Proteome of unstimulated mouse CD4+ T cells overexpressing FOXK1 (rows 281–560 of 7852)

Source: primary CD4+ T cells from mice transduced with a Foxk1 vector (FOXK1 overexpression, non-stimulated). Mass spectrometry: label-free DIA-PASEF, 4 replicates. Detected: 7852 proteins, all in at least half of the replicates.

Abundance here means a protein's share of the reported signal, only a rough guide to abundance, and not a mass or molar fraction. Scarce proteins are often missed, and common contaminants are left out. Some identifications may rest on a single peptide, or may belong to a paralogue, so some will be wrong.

- T-complex protein 1 subunit eta (Cct7)  0.077%
- Phostensin (Ppp1r18)  0.077%
- Calnexin (Canx)  0.076%
- Citrate synthase, mitochondrial (Cs)  0.076%
- Proteasome subunit alpha type-6 (Psma6)  0.076%
- Protein DEK (Dek)  0.076%
- ATP-dependent 6-phosphofructokinase, platelet type (Pfkp)  0.075%
- Heterogeneous nuclear ribonucleoprotein F (Hnrnpf)  0.075%
- Proteasome subunit alpha type-1 (Psma1)  0.074%
- Poly(rC)-binding protein 2 (Pcbp2)  0.074%
- Phosphoserine aminotransferase (Psat1)  0.073%
- T-complex protein 1 subunit beta (Cct2)  0.073%
- Proteasome subunit alpha type-5 (Psma5)  0.073%
- Translationally-controlled tumor protein (Tpt1)  0.073%
- Cell division cycle and apoptosis regulator protein 1 (Ccar1)  0.072%
- Actin-related protein 2/3 complex subunit 3 (Arpc3)  0.072%
- Low molecular weight phosphotyrosine protein phosphatase (Acp1)  0.072%
- Proteasome subunit beta type-4 (Psmb4)  0.072%
- Polyadenylate-binding protein 1 (Pabpc1)  0.072%
- Histone-binding protein RBBP4 (Rbbp4)  0.072%
- Lupus La protein homolog (Ssb)  0.072%
- Proteasome activator complex subunit 2 (Psme2)  0.071%
- DNA topoisomerase 2-alpha (Top2a)  0.071%
- Translocon-associated protein subunit alpha (Ssr1)  0.071%
- Annexin A2 (Anxa2)  0.071%
- NHP2-like protein 1 (Snu13)  0.071%
- ADP-ribosylation factor 1 (Arf1)  0.071%
- SUMO-conjugating enzyme UBC9 (Ube2i)  0.071%
- DNA topoisomerase 2-beta (Top2b)  0.069%
- Ezrin (Ezr)  0.069%
- RNA-binding protein 8A (Rbm8a)  0.069%
- RNA helicase (Dhx9)  0.069%
- Non-histone chromosomal protein HMG-17 (Hmgn2)  0.068%
- ATP synthase peripheral stalk subunit b, mitochondrial (Atp5pb)  0.068%
- T-complex protein 1 subunit epsilon (Cct5)  0.068%
- Actin-related protein 2 (Actr2)  0.068%
- Hematopoietic lineage cell-specific protein (Hcls1)  0.068%
- F-actin-capping protein subunit alpha (Capza1)  0.068%
- Bifunctional purine biosynthesis protein ATIC (Atic)  0.068%
- Proteasome subunit alpha type-3 (Psma3)  0.068%
- Dolichyl-diphosphooligosaccharide--protein glycosyltransferase subunit 1 (Rpn1)  0.068%
- WD repeat-containing protein 1 (Wdr1)  0.067%
- Elongation factor 1-beta (Eef1b)  0.067%
- 14-3-3 protein gamma (Ywhag)  0.067%
- Serine/arginine-rich splicing factor 2 (Srsf2)  0.067%
- Heterogeneous nuclear ribonucleoprotein H (Hnrnph1)  0.067%
- ATP synthase F(1) complex subunit delta, mitochondrial (Atp5f1d)  0.067%
- Fatty acid-binding protein 5 (Fabp5)  0.067%
- T-complex protein 1 subunit zeta (Cct6a)  0.066%
- Eukaryotic translation initiation factor 2 subunit 3, X-linked (Eif2s3x)  0.066%
- Cytochrome c oxidase subunit 4 isoform 1, mitochondrial (Cox4i1)  0.066%
- Phosphatidylethanolamine-binding protein 1 (Pebp1)  0.065%
- Hemoglobin subunit alpha (Hba)  0.065%
- Histone deacetylase 1 (Hdac1)  0.065%
- Valine--tRNA ligase (Vars1)  0.064%
- Prostaglandin E synthase 3 (Ptges3)  0.064%
- Small nuclear ribonucleoprotein-associated protein B (Snrpb)  0.064%
- Ubiquitin-conjugating enzyme E2 N (Ube2n)  0.064%
- Hypoxanthine-guanine phosphoribosyltransferase (Hprt1)  0.064%
- DNA replication licensing factor MCM3 (Mcm3)  0.064%
- Ras-related protein Rab-11B (Rab11b)  0.064%
- Heterogeneous nuclear ribonucleoprotein A0 (Hnrnpa0)  0.063%
- Small nuclear ribonucleoprotein Sm D1 (Snrpd1)  0.063%
- Large ribosomal subunit protein uL6 (Rpl9)  0.063%
- NSFL1 cofactor p47 (Nsfl1c)  0.063%
- Large ribosomal subunit protein uL29 (Rpl35)  0.062%
- Complement component 1 Q subcomponent-binding protein, mitochondrial (C1qbp)  0.062%
- Tyrosine-protein phosphatase non-receptor type 6 (Ptpn6)  0.062%
- Coactosin-like protein (Cotl1)  0.062%
- FMR1-interacting protein NUFIP2 (Nufip2)  0.062%
- Ras-related C3 botulinum toxin substrate 1 (Rac1)  0.062%
- Proteasome subunit beta type-8 (Psmb8)  0.062%
- Inosine-5'-monophosphate dehydrogenase 2 (Impdh2)  0.061%
- Signal transducer and activator of transcription (Stat1)  0.061%
- Protein RCC2 (Rcc2)  0.061%
- Proteolipid protein 2 (Plp2)  0.061%
- LIM domain-containing protein 2 (Limd2)  0.061%
- Small ribosomal subunit protein eS26 (Rps26)  0.061%
- Peptidyl-prolyl cis-trans isomerase B (Ppib)  0.06%
- Far upstream element-binding protein 2 (Khsrp)  0.06%
- Heat shock 70 kDa protein 4 (Hspa4)  0.06%
- Alpha-actinin-4 (Actn4)  0.06%
- Cyclin-dependent kinase 12 (Cdk12)  0.06%
- Protein transport protein Sec61 subunit beta (Sec61b)  0.06%
- ELAV-like protein 1 (Elavl1)  0.059%
- Ras-related protein Rab-10 (Rab10)  0.059%
- Clathrin heavy chain 1 (Cltc)  0.059%
- Na(+)/H(+) exchange regulatory cofactor NHE-RF1 (Nherf1)  0.059%
- RNA-binding protein FUS (Fus)  0.059%
- Rab GDP dissociation inhibitor beta (Gdi2)  0.059%
- Ribosomal L1 domain-containing protein 1 (Rsl1d1)  0.059%
- Heterogeneous nuclear ribonucleoprotein U-like protein 2 (Hnrnpul2)  0.058%
- Transformer-2 protein homolog beta (Tra2b)  0.058%
- Translation machinery-associated protein 7 (Tma7)  0.057%
- Nucleolar RNA helicase 2 (Ddx21)  0.057%
- Beta-2-microglobulin (B2m)  0.057%
- DNA replication licensing factor MCM2 (Mcm2)  0.057%
- Protein disulfide-isomerase A6 (Pdia6)  0.057%
- Histone H2B type 1-K (H2bc12)  0.057%
- Inorganic pyrophosphatase (Ppa1)  0.057%
- ATP-dependent RNA helicase DDX3X (Ddx3x)  0.056%
- Septin-9 (Septin9)  0.056%
- Hsc70-interacting protein (St13)  0.056%
- Proteasome subunit alpha type-4 (Psma4)  0.056%
- Serine/threonine-protein phosphatase PP1-alpha catalytic subunit (Ppp1ca)  0.056%
- ATP synthase peripheral stalk subunit d, mitochondrial (Atp5pd)  0.055%
- Ras-related protein Rab-3D (Rab3d)  0.055%
- 6-phosphogluconate dehydrogenase, decarboxylating (Pgd)  0.055%
- DnaJ homolog subfamily A member 2 (Dnaja2)  0.055%
- DNA replication licensing factor MCM6 (Mcm6)  0.055%
- Ras-related protein Rab-5C (Rab5c)  0.055%
- NPC intracellular cholesterol transporter 2 (Npc2)  0.054%
- Proliferation marker protein Ki-67 (Mki67)  0.054%
- eIF5-mimic protein 1 (Bzw2)  0.054%
- Small ribosomal subunit protein eS24 (Rps24)  0.054%
- Thioredoxin-like protein 1 (Txnl1)  0.054%
- T-cell surface glycoprotein CD5 (Cd5)  0.054%
- Argininosuccinate synthase (Ass1)  0.053%
- Ubiquitin-conjugating enzyme E2 variant 2 (Ube2v2)  0.053%
- Proteasome subunit beta (Psmb9)  0.053%
- Bifunctional phosphoribosylaminoimidazole carboxylase/phosphoribosylaminoimidazole succinocarboxamide synthetase (Paics)  0.053%
- Glutathione S-transferase P 1 (Gstp1)  0.053%
- Microtubule-associated protein RP/EB family member 1 (Mapre1)  0.053%
- Aconitate hydratase, mitochondrial (Aco2)  0.052%
- Costars family protein ABRACL (Abracl)  0.052%
- Pre-mRNA-processing factor 19 (Prpf19)  0.052%
- Thyroid hormone receptor-associated protein 3 (Thrap3)  0.052%
- Ras-related protein Rab-7a (Rab7a)  0.052%
- Transaldolase (Taldo1)  0.052%
- Heterochromatin protein 1-binding protein 3 (Hp1bp3)  0.051%
- Large ribosomal subunit protein eL39 (Rpl39)  0.051%
- Small nuclear ribonucleoprotein F (Snrpf)  0.051%
- Basigin (Bsg)  0.051%
- ADP/ATP translocase 1 (Slc25a4)  0.051%
- Regulator of chromosome condensation (Rcc1)  0.051%
- Acyl-CoA-binding protein (Dbi)  0.051%
- Nucleolar protein 56 (Nop56)  0.051%
- Myb-binding protein 1A (Mybbp1a)  0.051%
- Polyadenylate-binding protein (Pabpc4)  0.051%
- Flap endonuclease 1 (Fen1)  0.051%
- Murinoglobulin-1 (Mug1)  0.051%
- Inter alpha-trypsin inhibitor, heavy chain 4 (Itih4)  0.051%
- DNA ligase (Lig1)  0.05%
- Dihydropyrimidinase-related protein 2 (Dpysl2)  0.05%
- Ribonucleoside-diphosphate reductase large subunit (Rrm1)  0.05%
- DNA replication licensing factor MCM7 (Mcm7)  0.05%
- Eukaryotic translation initiation factor 2 subunit 2 (Eif2s2)  0.05%
- C-1-tetrahydrofolate synthase, cytoplasmic (Mthfd1)  0.05%
- Kinetochore protein NDC80 homolog (Ndc80)  0.049%
- Eukaryotic translation initiation factor 4E (Eif4e)  0.049%
- Serine/threonine-protein phosphatase 2A 65 kDa regulatory subunit A alpha isoform (Ppp2r1a)  0.049%
- Cyclin-dependent kinase 1 (Cdk1)  0.049%
- D-dopachrome decarboxylase (Ddt)  0.049%
- Cytochrome b-c1 complex subunit 2, mitochondrial (Uqcrc2)  0.049%
- Aspartate--tRNA ligase, cytoplasmic (Dars1)  0.048%
- DNA replication licensing factor MCM5 (Mcm5)  0.048%
- Far upstream element-binding protein 1 (Fubp1)  0.048%
- Fermitin family homolog 3 (Fermt3)  0.048%
- ATP synthase F(0) complex subunit k, mitochondrial (Atp5mk)  0.048%
- Ras GTPase-activating protein-binding protein 1 (G3bp1)  0.048%
- Nuclear migration protein nudC (Nudc)  0.048%
- RNA-binding protein Raly (Raly)  0.048%
- Cytosolic non-specific dipeptidase (Cndp2)  0.048%
- Histone H1.0 (H1-0)  0.047%
- Transforming protein RhoA (Rhoa)  0.047%
- Small ribosomal subunit protein uS19 (Rps15)  0.047%
- 26S proteasome non-ATPase regulatory subunit 6 (Psmd6)  0.047%
- Peptidyl-prolyl cis-trans isomerase D (Ppid)  0.047%
- Nucleolar protein 58 (Nop58)  0.047%
- Isocitrate dehydrogenase [NAD] subunit alpha, mitochondrial (Idh3a)  0.047%
- serine--tRNA ligase (Sars)  0.047%
- Ras-related protein Rab-1B (Rab1b)  0.047%
- ATP synthase F(0) complex subunit e, mitochondrial (Atp5me)  0.047%
- Actin-related protein 2/3 complex subunit 5 (Arpc5)  0.047%
- Sodium/potassium-transporting ATPase subunit alpha-1 (Atp1a1)  0.047%
- ATP-dependent RNA helicase DDX39A (Ddx39a)  0.047%
- Septin-1 (Septin1)  0.047%
- Annexin A5 (Anxa5)  0.047%
- Dolichyl-diphosphooligosaccharide--protein glycosyltransferase 48 kDa subunit (Ddost)  0.046%
- Signal peptidase complex subunit 2 (Spcs2)  0.046%
- Protein FAM107B (Fam107b)  0.046%
- Eukaryotic translation initiation factor 3 subunit F (Eif3f)  0.046%
- Peptidyl-prolyl cis-trans isomerase FKBP3 (Fkbp3)  0.046%
- Eukaryotic translation initiation factor 3 subunit I (Eif3i)  0.046%
- Eukaryotic initiation factor 4A-III (Eif4a3)  0.046%
- Protein FAM162A (Fam162a)  0.046%
- Cytochrome c, somatic (Cycs)  0.046%
- Glia maturation factor gamma (Gmfg)  0.046%
- Septin (Septin7)  0.045%
- Integrin beta-2 (Itgb2)  0.045%
- Amino acid transporter heavy chain SLC3A2 (Slc3a2)  0.045%
- Splicing factor 3B subunit 3 (Sf3b3)  0.045%
- Eukaryotic translation initiation factor 3 subunit A (Eif3a)  0.045%
- Heterogeneous nuclear ribonucleoprotein Q (Syncrip)  0.045%
- U1 small nuclear ribonucleoprotein A (Snrpa)  0.045%
- Eukaryotic translation initiation factor 3 subunit B (Eif3b)  0.045%
- Y-box-binding protein 3 (Ybx3)  0.044%
- Apoptosis inhibitor 5 (Api5)  0.044%
- Eukaryotic translation initiation factor 3 subunit L (Eif3l)  0.044%
- Mitotic checkpoint protein BUB3 (Bub3)  0.044%
- Small ubiquitin-related modifier 1 (Sumo1)  0.044%
- Succinate dehydrogenase [ubiquinone] iron-sulfur subunit, mitochondrial (Sdhb)  0.044%
- Eukaryotic translation initiation factor 6 (Eif6)  0.044%
- Tapasin (Tapbp)  0.044%
- Galactokinase (Galk1)  0.044%
- Neutral alpha-glucosidase AB (Ganab)  0.044%
- Fatty acid synthase (Fasn)  0.044%
- Eukaryotic translation initiation factor 3 subunit C (Eif3c)  0.044%
- CCHC-type zinc finger nucleic acid binding protein (Cnbp)  0.044%
- Cytochrome c oxidase subunit 6B1 (Cox6b1)  0.043%
- Splicing factor 1 (Sf1)  0.043%
- Proteasome subunit beta type-3 (Psmb3)  0.043%
- Drebrin-like protein (Dbnl)  0.043%
- Retrovirus-related Pol polyprotein (Pol)  0.043%
- DnaJ homolog subfamily A member 1 (Dnaja1)  0.043%
- Non-selective voltage-gated ion channel VDAC3 (Vdac3)  0.043%
- Eukaryotic peptide chain release factor GTP-binding subunit ERF3A (Gspt1)  0.042%
- FACT complex subunit SSRP1 (Ssrp1)  0.042%
- Exportin-2 (Cse1l)  0.042%
- Adenylate kinase 2, mitochondrial (Ak2)  0.042%
- PDZ and LIM domain protein 1 (Pdlim1)  0.042%
- Fumarate hydratase, mitochondrial (Fh)  0.042%
- Exportin-1 (Xpo1)  0.041%
- Farnesyl pyrophosphate synthase (Fdps)  0.041%
- H/ACA ribonucleoprotein complex subunit 1 (Gar1)  0.041%
- Putative RNA-binding protein Luc7-like 2 (Luc7l2)  0.041%
- Asparagine--tRNA ligase, cytoplasmic (Nars1)  0.041%
- Deoxynucleoside triphosphate triphosphohydrolase SAMHD1 (Samhd1)  0.041%
- Nuclear autoantigenic sperm protein (Nasp)  0.041%
- 26S proteasome non-ATPase regulatory subunit 3 (Psmd3)  0.041%
- Histone H2A type 2-B (H2ac21)  0.041%
- Charged multivesicular body protein 4b (Chmp4b)  0.041%
- Dolichyl-diphosphooligosaccharide--protein glycosyltransferase subunit 2 (Rpn2)  0.04%
- ATP synthase peripheral stalk subunit OSCP, mitochondrial (Atp5po)  0.04%
- Proteasome subunit beta type-2 (Psmb2)  0.04%
- DNA replication licensing factor MCM4 (Mcm4)  0.04%
- Caprin-1 (Caprin1)  0.04%
- Glucosidase 2 subunit beta (Prkcsh)  0.04%
- RuvB-like 1 (Ruvbl1)  0.04%
- Signal peptidase complex catalytic subunit SEC11A (Sec11a)  0.04%
- Aldo-keto reductase family 1 member B1 (Akr1b1)  0.04%
- Peptidyl-prolyl cis-trans isomerase FKBP4 (Fkbp4)  0.04%
- Cytochrome c oxidase subunit 2 (Mtco2)  0.04%
- Cytochrome c oxidase subunit NDUFA4 (Ndufa4)  0.04%
- Extended synaptotagmin-1 (Esyt1)  0.04%
- AHNAK nucleoprotein (desmoyokin) (Ahnak)  0.04%
- U2 small nuclear ribonucleoprotein A' (Snrpa1)  0.04%
- 26S proteasome regulatory subunit 7 (Psmc2)  0.04%
- Staphylococcal nuclease domain-containing protein 1 (Snd1)  0.04%
- Cytochrome c oxidase subunit 6C (Cox6c)  0.04%
- RuvB-like 2 (Ruvbl2)  0.039%
- UV excision repair protein RAD23 homolog B (Rad23b)  0.039%
- Proto-oncogene tyrosine-protein kinase LCK (Lck)  0.039%
- Protein mago nashi homolog (Magoh)  0.039%
- Cysteine and glycine-rich protein 1 (Csrp1)  0.039%
- DNA (cytosine-5)-methyltransferase 1 (Dnmt1)  0.039%
- Elongin-B (Elob)  0.039%
- Electron transfer flavoprotein subunit alpha, mitochondrial (Etfa)  0.039%
- Golgi-associated plant pathogenesis-related protein 1 (Glipr2)  0.039%
- Succinyl-CoA:3-ketoacid coenzyme A transferase 1, mitochondrial (Oxct1)  0.038%
- Thioredoxin-dependent peroxide reductase, mitochondrial (Prdx3)  0.038%
- Sorcin (Sri)  0.038%
- Peroxiredoxin-6 (Prdx6)  0.038%
- Eukaryotic translation initiation factor 3 subunit G (Eif3g)  0.038%
- Guanine nucleotide-binding protein G(i) subunit alpha-3 (Gnai3)  0.038%
- Caspase-3 (Casp3)  0.038%
- Transportin-1 (Tnpo1)  0.038%
- Lysine--tRNA ligase (Kars1)  0.038%
- Fructose-bisphosphate aldolase C (Aldoc)  0.038%
- Reticulon-3 (Rtn3)  0.038%
- Aspartate aminotransferase, cytoplasmic (Got1)  0.038%
- Probable ATP-dependent RNA helicase DDX17 (Ddx17)  0.038%
- Chromobox protein homolog 5 (Cbx5)  0.038%
- S-formylglutathione hydrolase (Esd)  0.038%
- Talin-1 (Tln1)  0.038%
- Leucine-rich PPR motif-containing protein, mitochondrial (Lrpprc)  0.037%
- Leukosialin (Spn)  0.037%
- MICOS complex subunit Mic26 (Apoo)  0.037%
- BUB3-interacting and GLEBS motif-containing protein ZNF207 (Znf207)  0.037%
- Leukotriene A-4 hydrolase (Lta4h)  0.037%